suclg1 (Succinate--CoA ligase) in Danio rerio

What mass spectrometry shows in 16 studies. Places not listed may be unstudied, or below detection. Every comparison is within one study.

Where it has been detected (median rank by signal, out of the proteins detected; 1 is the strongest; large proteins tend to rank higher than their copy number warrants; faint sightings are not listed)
* ventricle; #200 of 5000 (1 study)
* larval trunk; #260 of 5700 (1 study)
* liver; #190 of 3000 (2 studies, 130 to 240)
* sperm; #240 of 4700 (1 study)
* atrium; #270 of 5300 (1 study)
* heart; #200 of 1200 (1 study)
* heart atrium; #280 of 830 (1 study)
* heart ventricle; #240 of 440 (1 study)
* eye; #600 of 2700 (1 study)
* PAC2 cells; #930 of 6400 (1 study)
* larva; #740 of 3700 (2 studies, 580 to 910)
* endothelial cells; #610 of 2000 (1 study)
* tectum and habenula; #380 of 720 (1 study)
* testis; #480 of 1100 (1 study)
* gastrointestinal tract; #710 of 1700 (1 study)

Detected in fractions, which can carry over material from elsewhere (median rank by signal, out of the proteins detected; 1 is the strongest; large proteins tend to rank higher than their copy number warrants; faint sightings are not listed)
* skeletal muscle, mitochondria; #270 of 1100 (1 study)